Homo sapiens Fc receptor-like B (FCRLB)

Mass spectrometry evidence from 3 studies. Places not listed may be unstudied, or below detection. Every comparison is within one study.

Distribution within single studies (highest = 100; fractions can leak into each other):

SNU-387 cells 100, PH5CH hepatocytes 32, HuH-6 cells 17
SNU-387 cells 100, PH5CM-LTb1 cells 39, PH5CH cells 32, PH5CH-LTm cells 19, down to Huh-6 cells 17

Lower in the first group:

cultured human cells (FamC set); Torin vs DMSO: 1.4-fold (n=4)